## Irgd, Interferon gamma inducible protein 47 in Mus musculus

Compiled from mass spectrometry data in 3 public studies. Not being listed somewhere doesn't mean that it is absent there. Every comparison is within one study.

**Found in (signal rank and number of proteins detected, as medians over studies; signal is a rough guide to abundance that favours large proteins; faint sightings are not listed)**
ML-1 cells	#1500 of 7000 (1 study)
AML12 cells	#1900 of 3700 (1 study)

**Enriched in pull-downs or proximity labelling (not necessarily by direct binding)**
CD5-OST pull-down vs wild-type control pull-down, anti-CD3 and anti-CD4 stimulation for 30 s — Strep-Tactin pull-downs from short-term expanded primary CD4+ T cells of mice — 2.4× (n=3)